ydgD – Uncharacterized serine protease YdgD, Escherichia coli

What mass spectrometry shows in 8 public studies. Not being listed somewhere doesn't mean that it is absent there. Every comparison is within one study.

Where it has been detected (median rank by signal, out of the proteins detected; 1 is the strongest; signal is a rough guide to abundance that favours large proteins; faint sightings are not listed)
cultured cells: #1400 of 2200 (5 studies, 660 to 1800)
biofilm: #1600 of 2400 (1 study)

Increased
aerobic vs anaerobic growth, wild type, in Escherichia coli K-12 MG1655 cells grown in MOPS glucose minimal medium: 2.5-fold (n=3)

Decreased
norvaline added vs no addition, editing-deficient IleRS, in Escherichia coli K-12 cells: quantified only in ed blank (n=4)